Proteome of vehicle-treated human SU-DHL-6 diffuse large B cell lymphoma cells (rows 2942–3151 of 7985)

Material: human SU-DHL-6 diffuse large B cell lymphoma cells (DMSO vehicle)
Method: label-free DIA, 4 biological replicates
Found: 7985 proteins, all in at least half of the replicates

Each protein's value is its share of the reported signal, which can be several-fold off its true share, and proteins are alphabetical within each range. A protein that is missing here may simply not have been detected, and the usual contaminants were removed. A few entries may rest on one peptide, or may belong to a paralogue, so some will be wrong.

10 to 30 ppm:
AHCTF1 Protein ELYS [Q8WYP5]
AK6 Adenylate kinase isoenzyme 6 [Q9Y3D8]
ASPM Abnormal spindle-like microcephaly-associated protein [Q8IZT6]
ATAD3B ATPase family AAA domain-containing protein 3B [Q5T9A4]
ATG5 Autophagy protein 5 [Q9H1Y0]
ATP13A1 Endoplasmic reticulum transmembrane helix translocase [Q9HD20]
ATP6V0A2 V-type proton ATPase 116 kDa subunit a 2 [Q9Y487]
AURKA Aurora kinase A [O14965]
BET1 BET1 homolog [O15155]
BTAF1 TATA-binding protein-associated factor 172 [O14981]
C2orf49 Ashwin [Q9BVC5]
C3 Complement C3 [P01024]
CASC3 Protein CASC3 [O15234]
CBR1 Carbonyl reductase [NADPH] 1 [P16152]
CCDC127 Coiled-coil domain-containing protein 127 [Q96BQ5]
CCDC43 Coiled-coil domain-containing protein 43 [Q96MW1]
CCNB2 G2/mitotic-specific cyclin-B2 [O95067]
CD84 SLAM family member 5 [Q9UIB8]
CDIP1 Cell death-inducing p53-target protein 1 [Q9H305]
CEP131 Centrosomal protein of 131 kDa [Q9UPN4]
CHEK1 Serine/threonine-protein kinase Chk1 [O14757]
CHID1 Chitinase domain-containing protein 1 [Q9BWS9]
CLPTM1L Lipid scramblase CLPTM1L [Q96KA5]
CNOT11 CCR4-NOT transcription complex subunit 11 [Q9UKZ1]
CNOT3 CCR4-NOT transcription complex subunit 3 [O75175]
COMMD3 COMM domain-containing protein 3 [Q9UBI1]
COMT Catechol O-methyltransferase [P21964]
COPS8 COP9 signalosome complex subunit 8 [Q99627]
COQ9 Ubiquinone biosynthesis protein COQ9, mitochondrial [O75208]
CPPED1 Serine/threonine-protein phosphatase CPPED1 [Q9BRF8]
CREG1 Protein CREG1 [O75629]
CRTC3 CREB-regulated transcription coactivator 3 [Q6UUV7]
CSNK1G1 Casein kinase I isoform gamma-1 [Q9HCP0]
CTSB Cathepsin B [P07858]
CXXC1 CXXC-type zinc finger protein 1 [Q9P0U4]
CYP20A1 Cytochrome P450 20A1 [Q6UW02]
DAD1 Dolichyl-diphosphooligosaccharide--protein glycosyltransferase subunit DAD1 [P61803]
DDX52 Probable ATP-dependent RNA helicase DDX52 [Q9Y2R4]
DDX54 ATP-dependent RNA helicase DDX54 [Q8TDD1]
DES Desmin [P17661]
DHRS4 Dehydrogenase/reductase SDR family member 4 [Q9BTZ2]
DNAAF10 Dynein axonemal assembly factor 10 [Q96MX6]
DNAJC13 DnaJ homolog subfamily C member 13 [O75165]
DOCK10 Dedicator of cytokinesis protein 10 [Q96BY6]
DTX1 E3 ubiquitin-protein ligase DTX1 [Q86Y01]
DUSP3 Dual specificity protein phosphatase 3 [P51452]
EMC8 ER membrane protein complex subunit 8 [O43402]
EML2 Echinoderm microtubule-associated protein-like 2 [O95834]
EPG5 Ectopic P granules protein 5 homolog [Q9HCE0]
ERAP2 Endoplasmic reticulum aminopeptidase 2 [Q6P179]
ERCC6L DNA excision repair protein ERCC-6-like [Q2NKX8]
ERGIC2 Endoplasmic reticulum-Golgi intermediate compartment protein 2 [Q96RQ1]
EXOSC1 Exosome complex component CSL4 [Q9Y3B2]
FADS2 Acyl-CoA 6-desaturase [O95864]
FAM107B Protein FAM107B [Q9H098]
FASTKD5 FAST kinase domain-containing protein 5, mitochondrial [Q7L8L6]
FBXO42 F-box only protein 42 [Q6P3S6]
FHL1 Four and a half LIM domains protein 1 [Q13642]
FLI1 Friend leukemia integration 1 transcription factor [Q01543]
FMNL1 Formin-like protein 1 [O95466]
GAK Cyclin-G-associated kinase [O14976]
GINS2 DNA replication complex GINS protein PSF2 [Q9Y248]
GNS N-acetylglucosamine-6-sulfatase [P15586]
GSK3B Glycogen synthase kinase-3 beta [P49841]
GTF3C2 General transcription factor 3C polypeptide 2 [Q8WUA4]
HDGFL3 Hepatoma-derived growth factor-related protein 3 [Q9Y3E1]
HDHD2 Haloacid dehalogenase-like hydrolase domain-containing protein 2 [Q9H0R4]
HINT2 Adenosine 5'-monophosphoramidase HINT2 [Q9BX68]
IREB2 Iron-responsive element-binding protein 2 [P48200]
KCNAB2 Voltage-gated potassium channel subunit beta-2 [Q13303]
KCTD10 BTB/POZ domain-containing adapter for CUL3-mediated RhoA degradation protein 3 [Q9H3F6]
KLF16 Krueppel-like factor 16 [Q9BXK1]
L3MBTL2 Lethal(3)malignant brain tumor-like protein 2 [Q969R5]
LAGE3 EKC/KEOPS complex subunit LAGE3 [Q14657]
LIMD2 LIM domain-containing protein 2 [Q9BT23]
LITAF Lipopolysaccharide-induced tumor necrosis factor-alpha factor [Q99732]
LPCAT1 Lysophosphatidylcholine acyltransferase 1 [Q8NF37]
LPCAT3 Lysophospholipid acyltransferase 5 [Q6P1A2]
LRPAP1 Alpha-2-macroglobulin receptor-associated protein [P30533]
LUC7L Putative RNA-binding protein Luc7-like 1 [Q9NQ29]
MAK16 Protein MAK16 homolog [Q9BXY0]
MAN2B1 Lysosomal alpha-mannosidase [O00754]
MAP7D3 MAP7 domain-containing protein 3 [Q8IWC1]
MAPKAPK2 MAP kinase-activated protein kinase 2 [P49137]
MCAT Malonyl-CoA-acyl carrier protein transacylase, mitochondrial [Q8IVS2]
MDN1 Midasin [Q9NU22]
METTL16 RNA N(6)-adenosine-methyltransferase METTL16 [Q86W50]
MFHAS1 Malignant fibrous histiocytoma-amplified sequence 1 [Q9Y4C4]
MICU1 Calcium uptake protein 1, mitochondrial [Q9BPX6]
MIX23 Protein MIX23 [Q4VC31]
MRM3 rRNA methyltransferase 3, mitochondrial [Q9HC36]
MRPL24 Large ribosomal subunit protein uL24m [Q96A35]
MRPL45 Large ribosomal subunit protein mL45 [Q9BRJ2]
MRPL49 Large ribosomal subunit protein mL49 [Q13405]
MRPS17 Small ribosomal subunit protein uS17m [Q9Y2R5]
MSH5 MutS protein homolog 5 [O43196]
MTMR6 Phosphatidylinositol-3,5-bisphosphate 3-phosphatase MTMR6 [Q9Y217]
MTX2 Metaxin-2 [O75431]
MVK Mevalonate kinase [Q03426]
MYO9B Unconventional myosin-IXb [Q13459]
NARS2 Asparaginyl-tRNA synthetase [Q96I59]
NCOR2 Nuclear receptor corepressor 2 [Q9Y618]
NEDD4 E3 ubiquitin-protein ligase NEDD4 [P46934]
NELFB Negative elongation factor B [Q8WX92]
NFATC3 Nuclear factor of activated T-cells, cytoplasmic 3 [Q12968]
NRF1 Nuclear respiratory factor 1 [Q16656]
NT5C3A Cytosolic 5'-nucleotidase 3A [Q9H0P0]
NT5DC1 5'-nucleotidase domain-containing protein 1 [Q5TFE4]
NUCB1 Nucleobindin-1 [Q02818]
NUDT16L1 Tudor-interacting repair regulator protein [Q9BRJ7]
OAS3 2'-5'-oligoadenylate synthase 3 [Q9Y6K5]
ORC6 Origin recognition complex subunit 6 [Q9Y5N6]
OSBPL11 Oxysterol-binding protein-related protein 11 [Q9BXB4]
OTULIN Ubiquitin thioesterase otulin [Q96BN8]
PAK1IP1 p21-activated protein kinase-interacting protein 1 [Q9NWT1]
PARP10 Protein mono-ADP-ribosyltransferase PARP10 [Q53GL7]
PATZ1 POZ-, AT hook-, and zinc finger-containing protein 1 [Q9HBE1]
PCF11 Pre-mRNA cleavage complex 2 protein Pcf11 [O94913]
PCM1 Pericentriolar material 1 protein [Q15154]
PI4K2A Phosphatidylinositol 4-kinase type 2-alpha [Q9BTU6]
PI4KA Phosphatidylinositol 4-kinase alpha [P42356]
PIK3R4 Phosphoinositide 3-kinase regulatory subunit 4 [Q99570]
PLEKHO1 Pleckstrin homology domain-containing family O member 1 [Q53GL0]
PLGRKT Plasminogen receptor (KT) [Q9HBL7]
POLDIP2 Polymerase delta-interacting protein 2 [Q9Y2S7]
PPM1A Protein phosphatase 1A [P35813]
PPM1B Protein phosphatase 1B [O75688]
PPP4R1 Serine/threonine-protein phosphatase 4 regulatory subunit 1 [Q8TF05]
PPP4R2 Serine/threonine-protein phosphatase 4 regulatory subunit 2 [Q9NY27]
PRCP Lysosomal Pro-X carboxypeptidase [P42785]
PRKAA1 5'-AMP-activated protein kinase catalytic subunit alpha-1 [Q13131]
PRKAR2A cAMP-dependent protein kinase type II-alpha regulatory subunit [P13861]
PRPSAP1 Phosphoribosyl pyrophosphate synthase-associated protein 1 [Q14558]
PSME4 Proteasome activator complex subunit 4 [Q14997]
PURB Transcriptional regulator protein Pur-beta [Q96QR8]
PUS1 Pseudouridylate synthase 1 homolog [Q9Y606]
RAB4A Ras-related protein Rab-4A [P20338]
RBIS Ribosomal biogenesis factor [Q8N0T1]
RBM42 RNA-binding protein 42 [Q9BTD8]
RBM7 RNA-binding protein 7 [Q9Y580]
RBMX2 RNA-binding motif protein, X-linked 2 [Q9Y388]
RBPJ Recombining binding protein suppressor of hairless [Q06330]
REL Proto-oncogene c-Rel [Q04864]
RHOF Rho-related GTP-binding protein RhoF [Q9HBH0]
RMC1 Regulator of MON1-CCZ1 complex [Q96DM3]
RMDN1 Regulator of microtubule dynamics protein 1 [Q96DB5]
RNF113A E3 ubiquitin-protein ligase RNF113A [O15541]
ROCK2 Rho-associated protein kinase 2 [O75116]
RPRD1A Regulation of nuclear pre-mRNA domain-containing protein 1A [Q96P16]
RPUSD2 Pseudouridylate synthase RPUSD2 [Q8IZ73]
RRAGA Ras-related GTP-binding protein A [Q7L523]
S100A11 Protein S100-A11 [P31949]
S1PR4 Sphingosine 1-phosphate receptor 4 [O95977]
SAP130 Histone deacetylase complex subunit SAP130 [Q9H0E3]
SCFD1 Sec1 family domain-containing protein 1 [Q8WVM8]
SEC11C Signal peptidase complex catalytic subunit SEC11C [Q9BY50]
SEC24D Protein transport protein Sec24D [O94855]
SEPHS1 Selenide, water dikinase 1 [P49903]
SERPINE2 Glia-derived nexin [P07093]
SLC25A20 Mitochondrial carnitine/acylcarnitine carrier protein [O43772]
SLC35A3 UDP-N-acetylglucosamine transporter [Q9Y2D2]
SLC39A3 Zinc transporter ZIP3 [Q9BRY0]
SLC39A8 Metal cation symporter ZIP8 [Q9C0K1]
SLC39A9 Zinc transporter ZIP9 [Q9NUM3]
SLC4A1AP Kanadaptin [Q9BWU0]
SLC52A2 Solute carrier family 52, riboflavin transporter, member 2 [Q9HAB3]
SMOC2 SPARC-related modular calcium-binding protein 2 [Q9H3U7]
SNX4 Sorting nexin-4 [O95219]
SPC25 Kinetochore protein Spc25 [Q9HBM1]
SPEN Msx2-interacting protein [Q96T58]
SPOUT1 28S rRNA (uridine-N(3))-methyltransferase [Q5T280]
STAT5B Signal transducer and activator of transcription 5B [P51692]
STAT6 Signal transducer and activator of transcription 6 [P42226]
SYAP1 Synapse-associated protein 1 [Q96A49]
SYNE3 Nesprin-3 [Q6ZMZ3]
TACC3 Transforming acidic coiled-coil-containing protein 3 [Q9Y6A5]
TCIRG1 V-type proton ATPase 116 kDa subunit a 3 [Q13488]
TLE4 Transducin-like enhancer protein 4 [Q04727]
TMEM131L Transmembrane protein 131-like [A2VDJ0]
TMEM192 Transmembrane protein 192 [Q8IY95]
TMEM230 Transmembrane protein 230 [Q96A57]
TMEM41A Transmembrane protein 41A [Q96HV5]
TMEM41B Transmembrane protein 41B [Q5BJD5]
TMEM87A Transmembrane protein 87A [Q8NBN3]
TNPO3 Transportin-3 [Q9Y5L0]
TOMM20 Mitochondrial import receptor subunit TOM20 homolog [Q15388]
TOP3A DNA topoisomerase 3-alpha [Q13472]
TP53I11 Tumor protein p53-inducible protein 11 [O14683]
TRAPPC2L Trafficking protein particle complex subunit 2-like protein [Q9UL33]
TRIM32 E3 ubiquitin-protein ligase TRIM32 [Q13049]
TRIM72 Tripartite motif-containing protein 72 [Q6ZMU5]
UBE2D4/UBE2D1 Ubiquitin-conjugating enzyme E2 D4 [Q9Y2X8]
UBE2J1 Ubiquitin-conjugating enzyme E2 J1 [Q9Y385]
UBE4A Ubiquitin conjugation factor E4 A [Q14139]
UQCR10 Cytochrome b-c1 complex subunit 9 [Q9UDW1]
USP8 Ubiquitin carboxyl-terminal hydrolase 8 [P40818]
UTRN Utrophin [P46939]
VAC14 Protein VAC14 homolog [Q08AM6]
VAMP3 Vesicle-associated membrane protein 3 [Q15836]
VPREB1 Immunoglobulin iota chain [P12018]
VPS41 Vacuolar protein sorting-associated protein 41 homolog [P49754]
WDR24 GATOR2 complex protein WDR24 [Q96S15]
WDR4 tRNA (guanine-N(7)-)-methyltransferase non-catalytic subunit WDR4 [P57081]
WDR46 WD repeat-containing protein 46 [O15213]
WDR6 tRNA (34-2'-O)-methyltransferase regulator WDR6 [Q9NNW5]
XPR1 Solute carrier family 53 member 1 [Q9UBH6]
YME1L1 ATP-dependent zinc metalloprotease YME1L1 [Q96TA2]
ZDHHC13 Palmitoyltransferase ZDHHC13 [Q8IUH4]
ZGPAT Zinc finger CCCH-type with G patch domain-containing protein [Q8N5A5]
ZNF107 Zinc finger protein 107 [Q9UII5]